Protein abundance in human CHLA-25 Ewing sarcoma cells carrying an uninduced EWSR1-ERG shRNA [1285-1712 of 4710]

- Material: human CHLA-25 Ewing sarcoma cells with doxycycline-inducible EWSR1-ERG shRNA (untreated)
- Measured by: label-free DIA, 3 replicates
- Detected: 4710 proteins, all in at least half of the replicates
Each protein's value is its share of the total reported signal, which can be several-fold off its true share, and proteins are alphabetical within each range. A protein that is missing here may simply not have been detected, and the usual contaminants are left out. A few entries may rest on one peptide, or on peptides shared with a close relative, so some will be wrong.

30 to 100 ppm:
gene	accession	description
ABHD10	Q9NUJ1	Palmitoyl-protein thioesterase ABHD10, mitochondrial
ACADM	P11310	Medium-chain specific acyl-CoA dehydrogenase, mitochondrial
ACO1	P21399	Cytoplasmic aconitate hydratase
ACP1	P24666	Low molecular weight phosphotyrosine protein phosphatase
ACTL6A	O96019	Actin-like protein 6A
ADD1	P35611	Alpha-adducin
ADRM1	Q16186	Proteasomal ubiquitin receptor ADRM1
AFG3L2	Q9Y4W6	Mitochondrial inner membrane m-AAA protease component AFG3L2
AKR7A2	O43488	Aflatoxin B1 aldehyde reductase member 2
ALDH2	P05091	Aldehyde dehydrogenase, mitochondrial
AMER2	Q8N7J2	APC membrane recruitment protein 2
ANKRA2	Q9H9E1	Ankyrin repeat family A protein 2
AP1M1	Q9BXS5	AP-1 complex subunit mu-1
AP3D1	O14617	AP-3 complex subunit delta-1
ARF5	P84085	ADP-ribosylation factor 5
ARHGEF12	Q9NZN5	Rho guanine nucleotide exchange factor 12
ARHGEF2	Q92974	Rho guanine nucleotide exchange factor 2
ARID1A	O14497	AT-rich interactive domain-containing protein 1A
ARPC5	O15511	Actin-related protein 2/3 complex subunit 5
ATAD3A	Q9NVI7	ATPase family AAA domain-containing protein 3A
ATP5MF	P56134	ATP synthase F(0) complex subunit f, mitochondrial
ATP5MG	O75964	ATP synthase F(0) complex subunit g, mitochondrial
ATP5PB	P24539	ATP synthase peripheral stalk subunit b, mitochondrial
ATP6V0A1	Q93050	V-type proton ATPase 116 kDa subunit a 1
ATP6V0D1	P61421	V-type proton ATPase subunit d 1
ATP6V1E1	P36543	V-type proton ATPase subunit E 1
B2M	P61769	Beta-2-microglobulin
BAG2	O95816	BAG family molecular chaperone regulator 2
BANF1	O75531	Barrier-to-autointegration factor
BCCIP	Q9P287	BRCA2 and CDKN1A-interacting protein
BIRC6	Q9NR09	Dual E2 ubiquitin-conjugating enzyme/E3 ubiquitin-protein ligase BIRC6
BYSL	Q13895	Bystin
BZW2	Q9Y6E2	eIF5-mimic protein 1
C11orf54	Q9H0W9	Ester hydrolase C11orf54
CACNA2D1	P54289	Voltage-dependent calcium channel subunit alpha-2/delta-1
CAPNS1	P04632	Calpain small subunit 1
CBR3	O75828	Carbonyl reductase [NADPH] 3
CBX1	P83916	Chromobox protein homolog 1
CBX3	Q13185	Chromobox protein homolog 3
CCDC22	O60826	Coiled-coil domain-containing protein 22
CCDC47	Q96A33	PAT complex subunit CCDC47
CCDC6	Q16204	Coiled-coil domain-containing protein 6
CCT6B	Q92526	T-complex protein 1 subunit zeta-2
CD63	P08962	CD63 antigen
CD81	P60033	CD81 antigen
CDC123	O75794	Translation initiation factor eIF2 assembly protein
CDK2	P24941	Cyclin-dependent kinase 2
CEBPB	P17676	CCAAT/enhancer-binding protein beta
CELF1	Q92879	CUGBP Elav-like family member 1
CEP192	Q8TEP8	Centrosomal protein of 192 kDa
CEP250	Q9BV73	Centrosome-associated protein CEP250
CHD3	Q12873	Chromodomain-helicase-DNA-binding protein 3
CHMP5	Q9NZZ3	Charged multivesicular body protein 5
CLTA	P09496	Clathrin light chain A
CLUH	O75153	Clustered mitochondria protein homolog
CNIH4	Q9P003	Protein cornichon homolog 4
CNP	P09543	2',3'-cyclic-nucleotide 3'-phosphodiesterase
CNPY2	Q9Y2B0	Protein canopy homolog 2
COASY	Q13057	Bifunctional coenzyme A synthase
COLGALT1	Q8NBJ5	Procollagen galactosyltransferase 1
COPG2	Q9UBF2	Coatomer subunit gamma-2
COPS2	P61201	COP9 signalosome complex subunit 2
COPS3	Q9UNS2	COP9 signalosome complex subunit 3
COPS8	Q99627	COP9 signalosome complex subunit 8
COTL1	Q14019	Coactosin-like protein
CPNE1	Q99829	Copine-1
CPNE3	O75131	Copine-3
CPSF7	Q8N684	Cleavage and polyadenylation specificity factor subunit 7
CRABP1	P29762	Cellular retinoic acid-binding protein 1
CSK	P41240	Tyrosine-protein kinase CSK
CSNK2A2	P19784	Casein kinase II subunit alpha'
CTDSPL2	Q05D32	CTD small phosphatase-like protein 2
CTPS2	Q9NRF8	CTP synthase 2
CUL1	Q13616	Cullin-1
CUL2	Q13617	Cullin-2
CUL3	Q13618	Cullin-3
CUL4B	Q13620	Cullin-4B
CUTA	O60888	Protein CutA
CYFIP1	Q7L576	Cytoplasmic FMR1-interacting protein 1
CYP20A1	Q6UW02	Cytochrome P450 20A1
CYP51A1	Q16850	Lanosterol 14-alpha demethylase
DAP3	P51398	Small ribosomal subunit protein mS29
DBNL	Q9UJU6	Drebrin-like protein
DCTN3	O75935	Dynactin subunit 3
DCTPP1	Q9H773	dCTP pyrophosphatase 1
DDX18	Q9NVP1	ATP-dependent RNA helicase DDX18
DDX47	Q9H0S4	Probable ATP-dependent RNA helicase DDX47
DDX50	Q9BQ39	ATP-dependent RNA helicase DDX50
DECR1	Q16698	2,4-dienoyl-CoA reductase [(3E)-enoyl-CoA-producing], mitochondrial
DENND4A	Q7Z401	C-myc promoter-binding protein
DENND5A	Q6IQ26	DENN domain-containing protein 5A
DHX16	O60231	Pre-mRNA-splicing factor ATP-dependent RNA helicase DHX16
DHX29	Q7Z478	ATP-dependent RNA helicase DHX29
DHX8	Q14562	ATP-dependent RNA helicase DHX8
DLAT	P10515	Dihydrolipoyllysine-residue acetyltransferase component of pyruvate dehydrogenase complex, mitochondrial
DMD	P11532	Dystrophin
DNAAF5	Q86Y56	Dynein axonemal assembly factor 5
DNAH5	Q8TE73	Dynein axonemal heavy chain 5
DNAJC10	Q8IXB1	DnaJ homolog subfamily C member 10
DNAJC9	Q8WXX5	DnaJ homolog subfamily C member 9
DNMT1	P26358	DNA (cytosine-5)-methyltransferase 1
DOCK5	Q9H7D0	Dedicator of cytokinesis protein 5
DOHH	Q9BU89	Deoxyhypusine hydroxylase
DRG1	Q9Y295	Developmentally-regulated GTP-binding protein 1
DSP	P15924	Desmoplakin
DTYMK	P23919	Thymidylate kinase
ECPAS	Q5VYK3	Proteasome adapter and scaffold protein ECM29
EDF1	O60869	Endothelial differentiation-related factor 1
EEF1E1	O43324	Eukaryotic translation elongation factor 1 epsilon-1
EHMT2	Q96KQ7	Histone-lysine N-methyltransferase EHMT2
EIF2B3	Q9NR50	Translation initiation factor eIF2B subunit gamma
EIF2B5	Q13144	Translation initiation factor eIF2B subunit epsilon
EIF2S3	P41091	Eukaryotic translation initiation factor 2 subunit 3
EIF3K	Q9UBQ5	Eukaryotic translation initiation factor 3 subunit K
EIF4A2	Q14240	Eukaryotic initiation factor 4A-II
EIF4E	P06730	Eukaryotic translation initiation factor 4E
EIF5	P55010	Eukaryotic translation initiation factor 5
ENSA	O43768	Alpha-endosulfine
EPS15	P42566	Epidermal growth factor receptor substrate 15
EXOSC2	Q13868	Exosome complex component RRP4
FABP5	Q01469	Fatty acid-binding protein 5
FAF1	Q9UNN5	FAS-associated factor 1
FAF2	Q96CS3	FAS-associated factor 2
FARP2	O94887	FERM, ARHGEF and pleckstrin domain-containing protein 2
FARSA	Q9Y285	Phenylalanine--tRNA ligase alpha subunit
FLOT2	Q14254	Flotillin-2
FN3KRP	Q9HA64	Ketosamine-3-kinase
FTO	Q9C0B1	Alpha-ketoglutarate-dependent dioxygenase FTO
FXN	Q16595	Frataxin, mitochondrial
GALK1	P51570	Galactokinase
GAPDHS	O14556	Glyceraldehyde-3-phosphate dehydrogenase, testis-specific
GATD3	P0DPI2	Glutamine amidotransferase-like class 1 domain-containing protein 3, mitochondrial
GBP2	P32456	Guanylate-binding protein 2
GFUS	Q13630	GDP-L-fucose synthase
GID4	Q8IVV7	Glucose-induced degradation protein 4 homolog
GIGYF2	Q6Y7W6	GRB10-interacting GYF protein 2
GIT1	Q9Y2X7	ARF GTPase-activating protein GIT1
GIT2	Q14161	ARF GTPase-activating protein GIT2
GMPPB	Q9Y5P6	Mannose-1-phosphate guanylyltransferase catalytic subunit beta
GNG5	P63218	Guanine nucleotide-binding protein G(I)/G(S)/G(O) subunit gamma-5
GNL1	P36915	Guanine nucleotide-binding protein-like 1
GNS	P15586	N-acetylglucosamine-6-sulfatase
GOLIM4	O00461	Golgi integral membrane protein 4
GPATCH8	Q9UKJ3	G patch domain-containing protein 8
GRHPR	Q9UBQ7	Glyoxylate reductase/hydroxypyruvate reductase
HCCS	P53701	Holocytochrome c-type synthase
HDAC2	Q92769	Histone deacetylase 2
HDGFL2	Q7Z4V5	Hepatoma-derived growth factor-related protein 2
HDHD5	Q9BXW7	Haloacid dehalogenase-like hydrolase domain-containing 5
HGS	O14964	Hepatocyte growth factor-regulated tyrosine kinase substrate
HIP1	O00291	Huntingtin-interacting protein 1
HK2	P52789	Hexokinase-2
HMCN1	Q96RW7	Hemicentin-1
HMGA1	P17096	High mobility group protein HMG-I/HMG-Y
HMGN5	P82970	High mobility group nucleosome-binding domain-containing protein 5
HMOX2	P30519	Heme oxygenase 2
HNRNPLL	Q8WVV9	Heterogeneous nuclear ribonucleoprotein L-like
HSPA14	Q0VDF9	Heat shock 70 kDa protein 14
IDH3B	O43837	Isocitrate dehydrogenase [NAD] subunit beta, mitochondrial
IFIT3	O14879	Interferon-induced protein with tetratricopeptide repeats 3
IFT25	Q9Y547	Intraflagellar transport protein 25 homolog
IGF2BP3	O00425	Insulin-like growth factor 2 mRNA-binding protein 3
IRS2	Q9Y4H2	Insulin receptor substrate 2
IST1	P53990	IST1 homolog
JPT1	Q9UK76	Jupiter microtubule associated homolog 1
KANK2	Q63ZY3	KN motif and ankyrin repeat domain-containing protein 2
KANK3	Q6NY19	KN motif and ankyrin repeat domain-containing protein 3
KCTD12	Q96CX2	BTB/POZ domain-containing protein KCTD12
KDM1A	O60341	Lysine-specific histone demethylase 1A
KIAA1217	Q5T5P2	Sickle tail protein homolog
KIF23	Q02241	Kinesin-like protein KIF23
KIF2A	O00139	Kinesin-like protein KIF2A
KLC1	Q07866	Kinesin light chain 1
KLC2	Q9H0B6	Kinesin light chain 2
KMT2A	Q03164	Histone-lysine N-methyltransferase 2A
KPNA6	O60684	Importin subunit alpha-7
KYAT3	Q6YP21	Kynurenine--oxoglutarate transaminase 3
KYNU	Q16719	Kynureninase
LAMC1	P11047	Laminin subunit gamma-1
LAMP2	P13473	Lysosome-associated membrane glycoprotein 2
LDHAL6A	Q6ZMR3	L-lactate dehydrogenase A-like 6A
LETM1	O95202	Mitochondrial proton/calcium exchanger protein
LIG1	P18858	DNA ligase 1
LIN7C	Q9NUP9	Protein lin-7 homolog C
LRP2	P98164	Low-density lipoprotein receptor-related protein 2
LSM14B	Q9BX40	Protein LSM14 homolog B
LUC7L3	O95232	Luc7-like protein 3
LYPLA2	O95372	Acyl-protein thioesterase 2
MAP1S	Q66K74	Microtubule-associated protein 1S
MAP2K1	Q02750	Dual specificity mitogen-activated protein kinase kinase 1
MAPK3	P27361	Mitogen-activated protein kinase 3
MAVS	Q7Z434	Mitochondrial antiviral-signaling protein
MCTS1	Q9ULC4	Malignant T-cell-amplified sequence 1
METTL3	Q86U44	N(6)-adenosine-methyltransferase catalytic subunit METTL3
MGST3	O14880	Glutathione S-transferase 3, mitochondrial
MLEC	Q14165	Malectin
MPI	P34949	Mannose-6-phosphate isomerase
MRE11	P49959	Double-strand break repair protein MRE11
MRI1	Q9BV20	Methylthioribose-1-phosphate isomerase
MRM1	Q6IN84	rRNA methyltransferase 1, mitochondrial
MRPS34	P82930	Small ribosomal subunit protein mS34
MRTO4	Q9UKD2	mRNA turnover protein 4 homolog
MTA1	Q13330	Metastasis-associated protein MTA1
MTHFD2	P13995	Bifunctional methylenetetrahydrofolate dehydrogenase/cyclohydrolase, mitochondrial
MTIF2	P46199	Translation initiation factor IF-2, mitochondrial
MTOR	P42345	Serine/threonine-protein kinase mTOR
MTR	Q99707	Methionine synthase
MYEF2	Q9P2K5	Myelin expression factor 2
MYG1	Q9HB07	MYG1 exonuclease
MYH11	P35749	Myosin-11
MYO9B	Q13459	Unconventional myosin-IXb
MZT1	Q08AG7	Mitotic-spindle organizing protein 1
NAA50	Q9GZZ1	N-alpha-acetyltransferase 50
NACA2	Q9H009	Nascent polypeptide-associated complex subunit alpha-2
NANS	Q9NR45	N-acetylneuraminate-9-phosphate synthase
NAPRT	Q6XQN6	Nicotinate phosphoribosyltransferase
NAT10	Q9H0A0	RNA cytidine acetyltransferase
NCAPD2	Q15021	Condensin complex subunit 1
NCAPG2	Q86XI2	Condensin-2 complex subunit G2
NCLN	Q969V3	BOS complex subunit NCLN
NCOA5	Q9HCD5	Nuclear receptor coactivator 5
NDUFS2	O75306	NADH dehydrogenase [ubiquinone] iron-sulfur protein 2, mitochondrial
NEDD4L	Q96PU5	E3 ubiquitin-protein ligase NEDD4-like
NEK9	Q8TD19	Serine/threonine-protein kinase Nek9
NFASC	O94856	Neurofascin
NME2	P22392	Nucleoside diphosphate kinase B
NOC2L	Q9Y3T9	Nucleolar complex protein 2 homolog
NSF	P46459	Vesicle-fusing ATPase
NT5C2	P49902	Cytosolic purine 5'-nucleotidase
NUCKS1	Q9H1E3	Nuclear ubiquitous casein and cyclin-dependent kinase substrate 1
NUDT12	Q9BQG2	NAD-capped RNA hydrolase NUDT12
NUP107	P57740	Nuclear pore complex protein Nup107
OAT	P04181	Ornithine aminotransferase, mitochondrial
OGDH	Q02218	2-oxoglutarate dehydrogenase complex component E1
OGT	O15294	UDP-N-acetylglucosamine--peptide N-acetylglucosaminyltransferase 110 kDa subunit
OSGEP	Q9NPF4	tRNA N6-adenosine threonylcarbamoyltransferase
PABPN1	Q86U42	Polyadenylate-binding protein 2
PAPOLA	P51003	Poly(A) polymerase alpha
PARP9	Q8IXQ6	Protein mono-ADP-ribosyltransferase PARP9
PBDC1	Q9BVG4	Protein PBDC1
PBK	Q96KB5	Lymphokine-activated killer T-cell-originated protein kinase
PCBD2	Q9H0N5	Pterin-4-alpha-carbinolamine dehydratase 2
PCBP3	P57721	Poly(rC)-binding protein 3
PCDHGC4	Q9Y5F7	Protocadherin gamma-C4
PCMT1	P22061	Protein-L-isoaspartate(D-aspartate) O-methyltransferase
PCYT1A	P49585	Choline-phosphate cytidylyltransferase A
PFDN4	Q9NQP4	Prefoldin subunit 4
PGAM5	Q96HS1	Serine/threonine-protein phosphatase PGAM5, mitochondrial
PGM3	O95394	Phosphoacetylglucosamine mutase
PGP	A6NDG6	Glycerol-3-phosphate phosphatase
PGRMC2	O15173	Membrane-associated progesterone receptor component 2
PHYHD1	Q5SRE7	Phytanoyl-CoA dioxygenase domain-containing protein 1
PIK3C3	Q8NEB9	Phosphatidylinositol 3-kinase catalytic subunit type 3
PIN1	Q13526	Peptidyl-prolyl cis-trans isomerase NIMA-interacting 1
PITPNA	Q00169	Phosphatidylinositol transfer protein alpha isoform
PITRM1	Q5JRX3	Presequence protease, mitochondrial
PLCB3	Q01970	1-phosphatidylinositol 4,5-bisphosphate phosphodiesterase beta-3
PLOD1	Q02809	Procollagen-lysine,2-oxoglutarate 5-dioxygenase 1
PLOD3	O60568	Multifunctional procollagen lysine hydroxylase and glycosyltransferase LH3
PLPBP	O94903	Pyridoxal phosphate homeostasis protein
PLXNB2	O15031	Plexin-B2
PLXND1	Q9Y4D7	Plexin-D1
PM20D2	Q8IYS1	Xaa-Arg dipeptidase
PNN	Q9H307	Pinin
POGZ	Q7Z3K3	Pogo transposable element with ZNF domain
POLA1	P09884	DNA polymerase alpha catalytic subunit
POLDIP3	Q9BY77	Polymerase delta-interacting protein 3
POLR2A	P24928	DNA-directed RNA polymerase II subunit RPB1
PPAT	Q06203	Amidophosphoribosyltransferase
PPCS	Q9HAB8	Phosphopantothenate--cysteine ligase
PPFIA3	O75145	Liprin-alpha-3
PPID	Q08752	Peptidyl-prolyl cis-trans isomerase D
PPIF	P30405	Peptidyl-prolyl cis-trans isomerase F, mitochondrial
PPIL1	Q9Y3C6	Peptidyl-prolyl cis-trans isomerase-like 1
PPM1B	O75688	Protein phosphatase 1B
PPP1CA	P62136	Serine/threonine-protein phosphatase PP1-alpha catalytic subunit
PPP1CB	P62140	Serine/threonine-protein phosphatase PP1-beta catalytic subunit
PPP1R12A	O14974	Protein phosphatase 1 regulatory subunit 12A
PPP1R7	Q15435	Protein phosphatase 1 regulatory subunit 7
PPP1R8	Q12972	Nuclear inhibitor of protein phosphatase 1
PPP4C	P60510	Serine/threonine-protein phosphatase 4 catalytic subunit
PPP4R2	Q9NY27	Serine/threonine-protein phosphatase 4 regulatory subunit 2
PRPF3	O43395	U4/U6 small nuclear ribonucleoprotein Prp3
PRPF40A	O75400	Pre-mRNA-processing factor 40 homolog A
PRPS2	P11908	Ribose-phosphate pyrophosphokinase 2
PRXL2A	Q9BRX8	Peroxiredoxin-like 2A
PSAP	P07602	Prosaposin
PSPH	P78330	Phosphoserine phosphatase
PTBP2	Q9UKA9	Polypyrimidine tract-binding protein 2
PTCD3	Q96EY7	Small ribosomal subunit protein mS39
PTK2	Q05397	Focal adhesion kinase 1
PTPA	Q15257	Serine/threonine-protein phosphatase 2A activator
PTPN1	P18031	Tyrosine-protein phosphatase non-receptor type 1
PTPN11	Q06124	Tyrosine-protein phosphatase non-receptor type 11
PTPRF	P10586	Receptor-type tyrosine-protein phosphatase F
QDPR	P09417	Dihydropteridine reductase
QPRT	Q15274	Nicotinate-nucleotide pyrophosphorylase [carboxylating]
RAB13	P51153	Ras-related protein Rab-13
RAB1B	Q9H0U4	Ras-related protein Rab-1B
RAB3GAP2	Q9H2M9	Rab3 GTPase-activating protein non-catalytic subunit
RALGAPB	Q86X10	Ral GTPase-activating protein subunit beta
RANBP3	Q9H6Z4	Ran-binding protein 3
RAP1GDS1	P52306	Rap1 GTPase-GDP dissociation stimulator 1
RAVER1	Q8IY67	Ribonucleoprotein PTB-binding 1
RBM10	P98175	RNA-binding protein 10
RCOR1	Q9UKL0	REST corepressor 1
RECQL	P46063	ATP-dependent DNA helicase Q1
RHEB	Q15382	GTP-binding protein Rheb
RHOB	P62745	Rho-related GTP-binding protein RhoB
RHOT2	Q8IXI1	Mitochondrial Rho GTPase 2
RIC8A	Q9NPQ8	Chaperone Ric-8A
RNASEH2A	O75792	Ribonuclease H2 subunit A
RNASEH2B	Q5TBB1	Ribonuclease H2 subunit B
RPA2	P15927	Replication protein A 32 kDa subunit
RTF1	Q92541	RNA polymerase-associated protein RTF1 homolog
RTN1	Q16799	Reticulon-1
SAMM50	Q9Y512	Sorting and assembly machinery component 50 homolog
SAP18	O00422	Histone deacetylase complex subunit SAP18
SART1	O43290	U4/U6.U5 tri-snRNP-associated protein 1
SCARB2	Q14108	Lysosome membrane protein 2
SCD	O00767	Stearoyl-CoA desaturase
SCFD1	Q8WVM8	Sec1 family domain-containing protein 1
SEC16A	O15027	Protein transport protein Sec16A
SEC24D	O94855	Protein transport protein Sec24D
SEC61B	P60468	Protein transport protein Sec61 subunit beta
SEC61G	P60059	Protein transport protein Sec61 subunit gamma
SEPTIN2	Q15019	Septin-2
SEPTIN5	Q99719	Septin-5
SERPINA5	P05154	Plasma serine protease inhibitor
SF3A2	Q15428	Splicing factor 3A subunit 2
SGTA	O43765	Small glutamine-rich tetratricopeptide repeat-containing protein alpha
SH3GLB2	Q9NR46	Endophilin-B2
SHMT1	P34896	Serine hydroxymethyltransferase, cytosolic
SKIC2	Q15477	Superkiller complex protein 2
SKIC8	Q9GZS3	Superkiller complex protein 8
SLC26A6	Q9BXS9	Solute carrier family 26 member 6
SLC6A9	P48067	Sodium- and chloride-dependent glycine transporter 1
SMARCA1	P28370	SWI/SNF-related matrix-associated actin-dependent regulator of chromatin subfamily A member 1
SMARCA4	P51532	SWI/SNF-related matrix-associated actin-dependent regulator of chromatin subfamily A member 4
SMARCB1	Q12824	SWI/SNF-related matrix-associated actin-dependent regulator of chromatin subfamily B member 1
SMARCC2	Q8TAQ2	SWI/SNF complex subunit SMARCC2
SMARCD1	Q96GM5	SWI/SNF-related matrix-associated actin-dependent regulator of chromatin subfamily D member 1
SMCHD1	A6NHR9	Structural maintenance of chromosomes flexible hinge domain-containing protein 1
SMPD1	P17405	Sphingomyelin phosphodiesterase
SNX12	Q9UMY4	Sorting nexin-12
SNX3	O60493	Sorting nexin-3
SNX6	Q9UNH7	Sorting nexin-6
SON	P18583	Protein SON
SPAG9	O60271	C-Jun-amino-terminal kinase-interacting protein 4
SPTBN2	O15020	Spectrin beta chain, non-erythrocytic 2
SRPRA	P08240	Signal recognition particle receptor subunit alpha
SRPRB	Q9Y5M8	Signal recognition particle receptor subunit beta
SRRM1	Q8IYB3	Serine/arginine repetitive matrix protein 1
SRSF11	Q05519	Serine/arginine-rich splicing factor 11
SRSF4	Q08170	Serine/arginine-rich splicing factor 4
SRSF5	Q13243	Serine/arginine-rich splicing factor 5
SRSF9	Q13242	Serine/arginine-rich splicing factor 9
SSBP1	Q04837	Single-stranded DNA-binding protein, mitochondrial
STAM	Q92783	Signal transducing adapter molecule 1
STAT1	P42224	Signal transducer and activator of transcription 1-alpha/beta
STAT6	P42226	Signal transducer and activator of transcription 6
STRBP	Q96SI9	Spermatid perinuclear RNA-binding protein
SUCLA2	Q9P2R7	Succinate--CoA ligase [ADP-forming] subunit beta, mitochondrial
SUGP2	Q8IX01	SURP and G-patch domain-containing protein 2
SUMF2	Q8NBJ7	Inactive C-alpha-formylglycine-generating enzyme 2
SYMPK	Q92797	Symplekin
SYNM	O15061	Synemin
TASOR	Q9UK61	Protein TASOR
TATDN1	Q6P1N9	Deoxyribonuclease TATDN1
TBC1D15	Q8TC07	TBC1 domain family member 15
TBCA	O75347	Tubulin-specific chaperone A
TBCC	Q15814	Tubulin-specific chaperone C
TBL1XR1	Q9BZK7	F-box-like/WD repeat-containing protein TBL1XR1
TBRG4	Q969Z0	FAST kinase domain-containing protein 4
TCERG1	O14776	Transcription elongation regulator 1
TCF20	Q9UGU0	Transcription factor 20
TES	Q9UGI8	Testin
TFAM	Q00059	Transcription factor A, mitochondrial
TIPRL	O75663	TIP41-like protein
TJAP1	Q5JTD0	Tight junction-associated protein 1
TJP1	Q07157	Tight junction protein 1
TJP2	Q9UDY2	Tight junction protein 2
TKFC	Q3LXA3	Triokinase/FMN cyclase
TM9SF2	Q99805	Transmembrane 9 superfamily member 2
TMED5	Q9Y3A6	Transmembrane emp24 domain-containing protein 5
TMED9	Q9BVK6	Transmembrane emp24 domain-containing protein 9
TMEM43	Q9BTV4	Transmembrane protein 43
TMOD3	Q9NYL9	Tropomodulin-3
TNPO2	O14787	Transportin-2
TNPO3	Q9Y5L0	Transportin-3
TOP2A	P11388	DNA topoisomerase 2-alpha
TOPBP1	Q92547	DNA topoisomerase 2-binding protein 1
TRIP6	Q15654	Thyroid receptor-interacting protein 6
TSNAX	Q99598	Translin-associated protein X
TSPO	P30536	Translocator protein
TWF2	Q6IBS0	Twinfilin-2
TXLNA	P40222	Alpha-taxilin
TYRP1	P17643	5,6-dihydroxyindole-2-carboxylic acid oxidase
UBA6	A0AVT1	Ubiquitin-like modifier-activating enzyme 6
UBE2M	P61081	NEDD8-conjugating enzyme Ubc12
UBE2O	Q9C0C9	(E3-independent) E2 ubiquitin-conjugating enzyme
UBE2V1	Q13404	Ubiquitin-conjugating enzyme E2 variant 1
UBE2V2	Q15819	Ubiquitin-conjugating enzyme E2 variant 2
UBE4B	O95155	Ubiquitin conjugation factor E4 B
UBFD1	O14562	Ubiquitin domain-containing protein UBFD1
UBQLN2	Q9UHD9	Ubiquilin-2
UBXN7	O94888	UBX domain-containing protein 7
UCHL3	P15374	Ubiquitin carboxyl-terminal hydrolase isozyme L3
UFD1	Q92890	Ubiquitin recognition factor in ER-associated degradation protein 1
UFL1	O94874	E3 UFM1-protein ligase 1
UFM1	P61960	Ubiquitin-fold modifier 1
UNC45A	Q9H3U1	Protein unc-45 homolog A
USP15	Q9Y4E8	Ubiquitin carboxyl-terminal hydrolase 15
USP39	Q53GS9	Ubiquitin carboxyl-terminal hydrolase 39
USP47	Q96K76	Ubiquitin carboxyl-terminal hydrolase 47
USP9X	Q93008	Ubiquitin carboxyl-terminal hydrolase 9X
UTP11	Q9Y3A2	Probable U3 small nucleolar RNA-associated protein 11
VAC14	Q08AM6	Protein VAC14 homolog
VAV2	P52735	Guanine nucleotide exchange factor VAV2
VPS4B	O75351	Vacuolar protein sorting-associated protein 4B
VRK2	Q86Y07	Serine/threonine-protein kinase VRK2
VTA1	Q9NP79	Vacuolar protein sorting-associated protein VTA1 homolog
WDR11	Q9BZH6	WD repeat-containing protein 11
WDR12	Q9GZL7	Ribosome biogenesis protein WDR12
XRN1	Q8IZH2	5'-3' exoribonuclease 1
ZMPSTE24	O75844	CAAX prenyl protease 1 homolog
ZNF207	O43670	BUB3-interacting and GLEBS motif-containing protein ZNF207
ZNF326	Q5BKZ1	DBIRD complex subunit ZNF326